# Protein composition of horse left ventricular myocardium from control animals [1-223 of 2681]

Myocardial biopsies were taken from the left ventricle of horses without atrial fibrillation, as reference tissue in a study of spontaneous atrial fibrillation in horses. Proteins were measured by label-free data-independent mass spectrometry.

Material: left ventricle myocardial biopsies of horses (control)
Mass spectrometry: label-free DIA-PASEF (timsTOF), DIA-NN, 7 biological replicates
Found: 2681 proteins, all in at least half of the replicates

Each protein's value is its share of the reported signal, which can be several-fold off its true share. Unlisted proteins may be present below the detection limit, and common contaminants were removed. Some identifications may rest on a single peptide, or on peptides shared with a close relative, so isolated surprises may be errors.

| rank | gene | protein | abundance (%) | seen in |
| --- | --- | --- | --- | --- |
| 1 | CKM | creatine kinase | 4.4 | 7/7 |
| 2 | MB | Myoglobin | 3.6 | 7/7 |
| 3 | HBB | Hemoglobin subunit beta | 2.8 | 7/7 |
| 4 | HBA | Hemoglobin subunit alpha | 2.4 | 7/7 |
| 5 | CS | Citrate synthase | 1.8 | 7/7 |
| 6 | CRYAB | Crystallin alpha B | 1.8 | 7/7 |
| 7 | MDH1 | Malate dehydrogenase 1 | 1.7 | 7/7 |
| 8 | CKMT2 | Isoform of F6X8T2, creatine kinase | 1.5 | 7/7 |
| 9 | MDH2 | Malate dehydrogenase | 1.5 | 7/7 |
| 10 | ATP5F1A | ATP synthase subunit alpha | 1.4 | 7/7 |
| 11 | TPI1 | Triosephosphate isomerase | 1.4 | 7/7 |
| 12 | IDH2 | Isocitrate dehydrogenase | 1.3 | 7/7 |
| 13 | ENO3 | Isoform of F7C959, Enolase 3 | 1.3 | 7/7 |
| 14 | GAPDH | Isoform of F6YV40, Glyceraldehyde-3-phosphate dehydrogenase | 1.3 | 7/7 |
| 15 | ATP5F1B | ATP synthase F1 subunit beta | 1.2 | 7/7 |
| 16 | LDHB | L-lactate dehydrogenase | 1.1 | 7/7 |
| 17 | GOT2 | Aspartate aminotransferase, mitochondrial | 1.1 | 7/7 |
| 18 | ALB | Albumin | 1.1 | 7/7 |
| 19 | MYL3 | Isoform of A0A9L0TG32, Myosin light chain 3 | 1 | 7/7 |
| 20 | ALDOA | Isoform of A0A3Q2L254, Fructose-bisphosphate aldolase | 0.94 | 7/7 |
| 21 | PGAM2 | Isoform of A0A9L0TKB5, Phosphoglycerate mutase 2 | 0.93 | 7/7 |
| 22 | CYCS | Cytochrome c | 0.91 | 7/7 |
| 23 | HBA2 | Hemoglobin, alpha 2 | 0.91 | 7/7 |
| 24 | ACO2 | Isoform of A0A9L0RDF4, Aconitate hydratase, mitochondrial | 0.88 | 7/7 |
| 25 | PGK1 | Isoform of A0A9L0R7R8, Phosphoglycerate kinase 1 | 0.88 | 7/7 |
| 26 | PYGB | Alpha-1,4 glucan phosphorylase | 0.86 | 7/7 |
| 27 | SUCLG1 | Isoform of A0A9L0SYT1, Succinate--CoA ligase | 0.77 | 7/7 |
| 28 | TF | Serotransferrin | 0.62 | 7/7 |
| 29 | SOD2 | Isoform of A0A9L0S7T2, Superoxide dismutase | 0.55 | 7/7 |
| 30 | PRDX2 | Peroxiredoxin 2 | 0.53 | 7/7 |
| 31 | ACAA2 | Acetyl-CoA acyltransferase 2 | 0.51 | 7/7 |
| 32 | A0A9L0TM00 | Ig-like domain-containing protein | 0.49 | 7/7 |
| 33 | IGHM | Isoform of A0A3Q2H908, Immunoglobulin heavy constant mu | 0.49 | 7/7 |
| 34 | FH | Fumarate hydratase | 0.48 | 7/7 |
| 35 | PFKM | ATP-dependent 6-phosphofructokinase, muscle type | 0.47 | 7/7 |
| 36 | CKB | Creatine kinase B | 0.47 | 7/7 |
| 37 | PRDX6 | Peroxiredoxin-6 | 0.46 | 7/7 |
| 38 | COX4I1 | Cytochrome c oxidase subunit 4 | 0.45 | 7/7 |
| 39 | GOT1 | Aspartate aminotransferase, cytoplasmic | 0.44 | 7/7 |
| 40 | DLD | Isoform of F6U3F1, Dihydrolipoamide dehydrogenase | 0.43 | 7/7 |
| 41 | HSPE1 | 10 kDa heat shock protein, mitochondrial | 0.42 | 7/7 |
| 42 | SLC25A4 | Solute carrier family 25 member 4 | 0.4 | 7/7 |
| 43 | MYBPC3 | Myosin binding protein C3 | 0.39 | 7/7 |
| 44 | HSPB1 | Heat shock protein family B (small) member 1 | 0.39 | 7/7 |
| 45 | TUBB4B | Tubulin beta chain | 0.36 | 7/7 |
| 46 | PKM | Isoform of A0A3Q2I196, Pyruvate kinase | 0.33 | 7/7 |
| 47 | LOC100058290 | glutathione transferase | 0.32 | 7/7 |
| 48 | CAT | Catalase | 0.32 | 7/7 |
| 49 | ANXA6 | Annexin | 0.32 | 7/7 |
| 50 | DDT | Isoform of A0A9L0T8N9, D-dopachrome decarboxylase | 0.3 | 7/7 |
| 51 | AKR1B1 | Isoform of A0A3Q2HCD2, Aldo-keto reductase family 1 member B | 0.3 | 7/7 |
| 52 | ACAT1 | Acetyl-CoA acetyltransferase 1 | 0.3 | 7/7 |
| 53 | DLST | Dihydrolipoyllysine-residue succinyltransferase component of 2-oxoglutarate dehydrogenase complex, mitochondrial | 0.29 | 7/7 |
| 54 | GLO1 | Isoform of A0A9L0SIU8, Glyoxalase I | 0.29 | 7/7 |
| 55 | A1BG | Alpha-1-B glycoprotein | 0.28 | 7/7 |
| 56 | ECHS1 | Isoform of A0A9L0TSX4, Enoyl-CoA hydratase, short chain 1 | 0.27 | 7/7 |
| 57 | HSPA8 | Heat shock cognate 71 kDa protein | 0.27 | 7/7 |
| 58 | AHNAK | AHNAK nucleoprotein | 0.26 | 7/7 |
| 59 | ESD | Isoform of F6XS05, Esterase D | 0.26 | 7/7 |
| 60 | HSPB2 | Heat shock protein family B (small) member 2 | 0.26 | 7/7 |
| 61 | PPIA | Peptidyl-prolyl cis-trans isomerase | 0.25 | 7/7 |
| 62 | NIPSNAP2 | Isoform of F6SCB6, Nipsnap homolog 2 | 0.25 | 7/7 |
| 63 | PEBP1 | Isoform of A0A9L0SYJ1, Phosphatidylethanolamine binding protein 1 | 0.25 | 7/7 |
| 64 | SRL | Sarcalumenin | 0.24 | 7/7 |
| 65 | ETFB | Isoform of A0A9L0R4M4, Electron transfer flavoprotein subunit beta | 0.24 | 7/7 |
| 66 | GPI | Glucose-6-phosphate isomerase | 0.24 | 7/7 |
| 67 | LOC111767815 | Cytochrome b-c1 complex subunit 8 | 0.23 | 7/7 |
| 68 | CYC1 | Cytochrome c1 | 0.23 | 7/7 |
| 69 | ACADM | Isoform of A0A3Q2HVF7, Medium-chain specific acyl-CoA dehydrogenase, mitochondrial | 0.22 | 7/7 |
| 70 | SOD1 | Superoxide dismutase [Cu-Zn] | 0.22 | 7/7 |
| 71 | LDHA | Isoform of A0A9L0S7B8, L-lactate dehydrogenase | 0.21 | 7/7 |
| 72 | HSPD1 | Heat shock protein family D (Hsp60) member 1 | 0.21 | 7/7 |
| 73 | SUCLG2 | Isoform of A0A9L0T0C5, Succinate-CoA ligase GDP-forming subunit beta | 0.21 | 7/7 |
| 74 | HSPB6 | Heat shock protein family B (small) member 6 | 0.21 | 7/7 |
| 75 | SDHA | Isoform of A0A3Q2LMT8, Succinate dehydrogenase complex flavoprotein subunit A | 0.21 | 7/7 |
| 76 | MYL2 | Isoform of A0A3Q2HCS5, Myosin light chain 2 | 0.21 | 7/7 |
| 77 | IDH3G | Isocitrate dehydrogenase | 0.21 | 7/7 |
| 78 | AGL | Glycogen debranching enzyme | 0.2 | 7/7 |
| 79 | COX7A1 | Isoform of F7AKP1, Cytochrome c oxidase subunit 7A1 | 0.2 | 7/7 |
| 80 | PRDX3 | Isoform of F6Z7J2, Peroxiredoxin 3 | 0.2 | 7/7 |
| 81 | LOC100060997 | Nipsnap homolog 3B | 0.2 | 7/7 |
| 82 | PCNT | Isoform of A0A3Q2GS23, Pericentrin | 0.19 | 7/7 |
| 83 | IDH3B | Isoform of A0A5F5PVE6, Isocitrate dehydrogenase | 0.19 | 7/7 |
| 84 | IDH3A | Isoform of A0A9L0SWI4, Isocitrate dehydrogenase (NAD(+)) 3 catalytic subunit alpha | 0.19 | 7/7 |
| 85 | ACADS | Acyl-CoA dehydrogenase short chain | 0.19 | 7/7 |
| 86 | HSPA6 | Heat shock protein family A (Hsp70) member 6 | 0.19 | 7/7 |
| 87 | OGDH | Isoform of F6WSE2, Oxoglutarate dehydrogenase | 0.18 | 7/7 |
| 88 | ZNF473 | Zinc finger protein 473 | 0.18 | 7/7 |
| 89 | PARK7 | Isoform of A0A9L0SBB9, protein deglycase | 0.18 | 7/7 |
| 90 | UQCRFS1 | Cytochrome b-c1 complex subunit Rieske, mitochondrial | 0.18 | 7/7 |
| 91 | ATP5PB | Isoform of A0A9L0TAR1, ATP synthase peripheral stalk-membrane subunit b | 0.18 | 7/7 |
| 92 | FABP3 | Isoform of F6Q6W4, Fatty acid binding protein 3 | 0.18 | 7/7 |
| 93 | GSTA1 | Glutathione S-transferase alpha 1 | 0.18 | 7/7 |
| 94 | ALDH1A1 | Aldehyde dehydrogenase 1A1 | 0.17 | 7/7 |
| 95 | TUBA4A | Isoform of A0A9L0TMJ7, Tubulin alpha chain | 0.17 | 7/7 |
| 96 | ENO1 | Isoform of A0A3Q2IEM4, phosphopyruvate hydratase | 0.17 | 7/7 |
| 97 | COX5A | Isoform of A0A5F5Q0G4, Cytochrome c oxidase subunit 5A, mitochondrial | 0.17 | 7/7 |
| 98 | GPD1 | Glycerol-3-phosphate dehydrogenase | 0.16 | 7/7 |
| 99 | LOC100050685 | Carboxylic ester hydrolase | 0.16 | 7/7 |
| 100 | NASP | Isoform of A0A5F5PSF2, Aldo-keto reductase family 1 member A1 | 0.16 | 7/7 |
| 101 | PGM1 | Isoform of F6X8Q2, Phosphoglucomutase 1 | 0.16 | 7/7 |
| 102 | NDUFA4 | NDUFA4 mitochondrial complex associated | 0.16 | 7/7 |
| 103 | TGM2 | Isoform of F7DA17, Transglutaminase 2 | 0.16 | 7/7 |
| 104 | VDAC1 | Isoform of A0A9L0RQ54, Voltage dependent anion channel 1 | 0.15 | 7/7 |
| 105 | CRYZ | Crystallin zeta | 0.15 | 7/7 |
| 106 | ATP5F1C | ATP synthase subunit gamma | 0.15 | 7/7 |
| 107 | A0A9L0R9S5 | Ig-like domain-containing protein | 0.15 | 7/7 |
| 108 | ACSS1 | Acetyl-coenzyme A synthetase | 0.15 | 7/7 |
| 109 | TPM4 | Tropomyosin alpha-4 chain | 0.15 | 7/7 |
| 110 | CRAT | Isoform of A0A9L0RUL7, Carnitine O-acetyltransferase | 0.15 | 7/7 |
| 111 | HSPA1A | Isoform of A0A3Q2H231, Heat shock 70kDa protein 1A | 0.15 | 7/7 |
| 112 | PFKP | Isoform of A0A5F5PZA2, 6-phosphofructokinase | 0.15 | 7/7 |
| 113 | SPI2 | Alpha-1-antitrypsin | 0.14 | 7/7 |
| 114 | ADIPOQ | Adiponectin, C1Q and collagen domain containing | 0.14 | 7/7 |
| 115 | ETFA | Isoform of A0A5F5PT04, Electron transfer flavoprotein subunit alpha | 0.14 | 7/7 |
| 116 | IDE | Isoform of A0A9L0RR82, Insulin degrading enzyme | 0.14 | 7/7 |
| 117 | DECR1 | 2,4-dienoyl-CoA reductase 1 | 0.14 | 7/7 |
| 118 | LTBP1 | Isoform of F6W6E8, Latent transforming growth factor beta binding protein 1 | 0.14 | 6/7 |
| 119 | SDHB | Isoform of A0A9L0SBP9, Succinate dehydrogenase [ubiquinone] iron-sulfur subunit, mitochondrial | 0.14 | 7/7 |
| 120 | ATP5IF1 | ATP synthase F1 subunit epsilon | 0.14 | 7/7 |
| 121 | NME2 | Isoform of A0A9L0SKQ6, Nucleoside diphosphate kinase | 0.14 | 7/7 |
| 122 | EEF1A2 | Isoform of A0A9L0TMR8, Elongation factor 1-alpha | 0.14 | 7/7 |
| 123 | DPYSL2 | Dihydropyrimidinase like 2 | 0.13 | 7/7 |
| 124 | TTC38 | Isoform of A0A9L0TIW2, Tetratricopeptide repeat domain 38 | 0.13 | 7/7 |
| 125 | DBI | Diazepam binding inhibitor, acyl-CoA binding protein | 0.13 | 7/7 |
| 126 | COX5B | Cytochrome c oxidase subunit 5B | 0.13 | 7/7 |
| 127 | SLC25A3 | Isoform of F7D0U2, Solute carrier family 25 member 3 | 0.13 | 7/7 |
| 128 | FTH1 | Ferritin heavy chain | 0.13 | 7/7 |
| 129 | ALDH2 | Aldehyde dehydrogenase, mitochondrial | 0.13 | 7/7 |
| 130 | FLNC | Isoform of A0A3Q2HZB0, Filamin C | 0.13 | 7/7 |
| 131 | NPEPPS | Aminopeptidase | 0.13 | 7/7 |
| 132 | HSP90AA1 | Heat shock protein HSP 90-alpha | 0.13 | 7/7 |
| 133 | PRDX1 | Peroxiredoxin-1 | 0.13 | 7/7 |
| 134 | FMN1 | Formin 1 | 0.13 | 7/7 |
| 135 | GLUD1 | Uncharacterized protein | 0.12 | 7/7 |
| 136 | CSRP3 | Cysteine and glycine rich protein 3 | 0.12 | 7/7 |
| 137 | RELN | Isoform of F6XK52, Reelin | 0.12 | 6/7 |
| 138 | ACTA1 | Actin alpha 1, skeletal muscle | 0.12 | 7/7 |
| 139 | LOC100050835 | Cystatin domain-containing protein | 0.12 | 7/7 |
| 140 | SELENBP1 | Methanethiol oxidase | 0.12 | 7/7 |
| 141 | COQ9 | Coenzyme Q9 | 0.12 | 7/7 |
| 142 | CDC42 | Isoform of A0A9L0SM89, Cell division cycle 42 | 0.12 | 7/7 |
| 143 | ACADVL | Acyl-CoA dehydrogenase very long chain | 0.12 | 7/7 |
| 144 | LOC100059533 | Glutathione S-transferase | 0.11 | 7/7 |
| 145 | HIBADH | Isoform of F6XXT9, 3-hydroxyisobutyrate dehydrogenase | 0.11 | 7/7 |
| 146 | WARS1 | Tryptophanyl-tRNA synthetase 1 | 0.11 | 7/7 |
| 147 | AK2 | Isoform of F6XJN4, Adenylate kinase 2 | 0.11 | 7/7 |
| 148 | LGALS1 | Isoform of A0A9L0R105, Galectin 1 | 0.11 | 7/7 |
| 149 | ALDH6A1 | Aldehyde dehydrogenase 6 family member A1 | 0.11 | 7/7 |
| 150 | MT-ATP8 | ATP synthase F(0) complex subunit 8 | 0.11 | 7/7 |
| 151 | LOC100058329 | Glutathione S-transferase | 0.11 | 7/7 |
| 152 | ECI1 | Enoyl-CoA delta isomerase 1 | 0.11 | 7/7 |
| 153 | OXCT1 | 3-oxoacid CoA-transferase | 0.11 | 7/7 |
| 154 | GBE1 | 1,4-alpha-glucan-branching enzyme | 0.11 | 7/7 |
| 155 | A0A9L0SKS8 | ATP synthase F(0) complex subunit g, mitochondrial | 0.11 | 7/7 |
| 156 | SMC1A | Structural maintenance of chromosomes protein | 0.11 | 7/7 |
| 157 | NNT | Isoform of A0A3Q2HMT7, Nicotinamide nucleotide transhydrogenase | 0.11 | 7/7 |
| 158 | ACOT13 | Acyl-CoA thioesterase 13 | 0.11 | 7/7 |
| 159 | APOA1 | Apolipoprotein A1 | 0.11 | 7/7 |
| 160 | ACTG2 | Actin gamma 2, smooth muscle | 0.11 | 7/7 |
| 161 | HIBCH | Isoform of F7CEN7, 3-hydroxyisobutyryl-CoA hydrolase | 0.11 | 7/7 |
| 162 | NDUFS2 | Isoform of A0A9L0SFL8, NADH dehydrogenase [ubiquinone] iron-sulfur protein 2, mitochondrial | 0.11 | 7/7 |
| 163 | DNPEP | Isoform of F6WT76, Aspartyl aminopeptidase | 0.11 | 7/7 |
| 164 | LDB3 | LIM domain binding 3 | 0.11 | 7/7 |
| 165 | ALDOC | Fructose-bisphosphate aldolase | 0.1 | 7/7 |
| 166 | LAP3 | Isoform of F7A676, Cytosol aminopeptidase | 0.1 | 7/7 |
| 167 | EEF2 | Isoform of A0A3Q2IB08, Eukaryotic translation elongation factor 2 | 0.1 | 7/7 |
| 168 | VPS29 | Isoform of F6RYX0, Vacuolar protein sorting-associated protein 29 | 0.1 | 7/7 |
| 169 | TXN | Thioredoxin | 0.1 | 7/7 |
| 170 | GYS1 | Isoform of A0A9L0R5Z0, Glycogen [starch] synthase | 0.1 | 7/7 |
| 171 | MYOM1 | Isoform of A0A9L0SLX0, Myomesin 1 | 0.099 | 7/7 |
| 172 | FAHD1 | Fumarylacetoacetate hydrolase domain containing 1 | 0.099 | 7/7 |
| 173 | HADHB | Isoform of A0A9L0RW11, Hydroxyacyl-CoA dehydrogenase trifunctional multienzyme complex subunit beta | 0.097 | 7/7 |
| 174 | ATP5PO | ATP synthase peripheral stalk subunit OSCP | 0.094 | 7/7 |
| 175 | GDI1 | Isoform of F6PWL9, Rab GDP dissociation inhibitor | 0.094 | 7/7 |
| 176 | DDAH1 | dimethylargininase | 0.094 | 7/7 |
| 177 | TALDO1 | Transaldolase | 0.093 | 7/7 |
| 178 | YWHAE | Tyrosine 3-monooxygenase/tryptophan 5-monooxygenase activation protein epsilon | 0.093 | 7/7 |
| 179 | EEF1A1 | Elongation factor 1-alpha 1 | 0.092 | 7/7 |
| 180 | P4HB | Isoform of A0A9L0RNA6, Protein disulfide-isomerase | 0.092 | 7/7 |
| 181 | TNNI3 | Troponin I, cardiac muscle | 0.092 | 7/7 |
| 182 | ACTB | Actin, cytoplasmic 1 | 0.091 | 7/7 |
| 183 | PPA2 | Isoform of A0A3Q2I8U5, inorganic diphosphatase | 0.091 | 7/7 |
| 184 | GNAI2 | Isoform of A0A9L0TJ76, G protein subunit alpha i2 | 0.091 | 7/7 |
| 185 | LOC100067869 | Isoform of F6XWM5, Peptidase S1 domain-containing protein | 0.091 | 7/7 |
| 186 | ATP2A2 | Isoform of Q257U4, Calcium-transporting ATPase | 0.091 | 7/7 |
| 187 | IARS2 | isoleucine--tRNA ligase | 0.09 | 7/7 |
| 188 | UQCRC2 | Isoform of F6QA35, Ubiquinol-cytochrome c reductase core protein 2 | 0.09 | 7/7 |
| 189 | TPM1 | Tropomyosin 1 | 0.089 | 7/7 |
| 190 | CRIP2 | Isoform of A0A9L0SV04, Cysteine rich protein 2 | 0.088 | 7/7 |
| 191 | PRDX5 | Peroxiredoxin 5 | 0.087 | 7/7 |
| 192 | FABP4 | Fatty acid binding protein 4 | 0.086 | 7/7 |
| 193 | ATP5PD | Isoform of A0A9L0TAI0, ATP synthase subunit d, mitochondrial | 0.086 | 7/7 |
| 194 | FKBP1A | Isoform of F6RAT7, peptidylprolyl isomerase | 0.086 | 7/7 |
| 195 | ALDH7A1 | Aldehyde dehydrogenase 7 family member A1 | 0.084 | 7/7 |
| 196 | CP | Ceruloplasmin | 0.083 | 7/7 |
| 197 | SH3RF2 | Isoform of F6YV64, SH3 domain containing ring finger 2 | 0.083 | 7/7 |
| 198 | A2M | Alpha-2-macroglobulin | 0.083 | 7/7 |
| 199 | LOC100055927 | BAAT/Acyl-CoA thioester hydrolase C-terminal domain-containing protein | 0.083 | 7/7 |
| 200 | PDHA1 | Pyruvate dehydrogenase E1 component subunit alpha | 0.081 | 7/7 |
| 201 | NDUFS1 | NADH:ubiquinone oxidoreductase core subunit S1 | 0.081 | 7/7 |
| 202 | SERPINC1 | Isoform of A0A9L0S3J2, Serpin family C member 1 | 0.081 | 7/7 |
| 203 | NDUFAB1 | Isoform of A0A9L0T3S8, NADH:ubiquinone oxidoreductase subunit AB1 | 0.08 | 7/7 |
| 204 | MT-CO2 | Cytochrome c oxidase subunit 2 | 0.079 | 7/7 |
| 205 | MYH7 | Myosin-7 | 0.078 | 7/7 |
| 206 | MYOM2 | Isoform of F7AS17, Myomesin 2 | 0.077 | 7/7 |
| 207 | MAMDC4 | Isoform of F6S9L8, 14 kDa phosphohistidine phosphatase | 0.076 | 7/7 |
| 208 | UQCRB | Cytochrome b-c1 complex subunit 7 | 0.076 | 7/7 |
| 209 | ANXA2 | Isoform of A0A9L0RJG1, Annexin | 0.075 | 7/7 |
| 210 | FBN1 | Fibrillin 1 | 0.075 | 7/7 |
| 211 | ME3 | Malic enzyme 3 | 0.075 | 7/7 |
| 212 | UCHL1 | Ubiquitin carboxyl-terminal hydrolase isozyme L1 | 0.074 | 7/7 |
| 213 | PYGM | Alpha-1,4 glucan phosphorylase | 0.074 | 7/7 |
| 214 | ABCB6 | ATP-binding cassette sub-family B member 6 | 0.074 | 6/7 |
| 215 | CALM1 | Isoform of A0A9L0T6M4, Calmodulin 2 | 0.073 | 7/7 |
| 216 | ATIC | Isoform of F7C555, 5-aminoimidazole-4-carboxamide ribonucleotide formyltransferase/IMP cyclohydrolase | 0.073 | 7/7 |
| 217 | TRPV6 | Isoform of A0A5F5Q474, Transient receptor potential cation channel subfamily V member 6 | 0.072 | 7/7 |
| 218 | HSPA2 | Heat shock protein family A (Hsp70) member 2 | 0.072 | 7/7 |
| 219 | WDR1 | WD repeat domain 1 | 0.072 | 7/7 |
| 220 | SUCLA2 | Isoform of A0A9L0S3T8, Succinate-CoA ligase ADP-forming subunit beta | 0.071 | 7/7 |
| 221 | NME4 | Nucleoside diphosphate kinase | 0.071 | 7/7 |
| 222 | ATP5MF | ATP synthase subunit f, mitochondrial | 0.071 | 7/7 |
| 223 | ADSS1 | Adenylosuccinate synthetase isozyme 1 | 0.071 | 7/7 |

Muscle creatine kinase and myoglobin lead the list, followed by mitochondrial enzymes such as citrate synthase, mitochondrial creatine kinase and ATP synthase, as expected for highly oxidative ventricular muscle. Ventricular sarcomere proteins myosin light chain 3 and myosin binding protein C3 are among the most abundant. Haemoglobin and albumin come from blood in the tissue.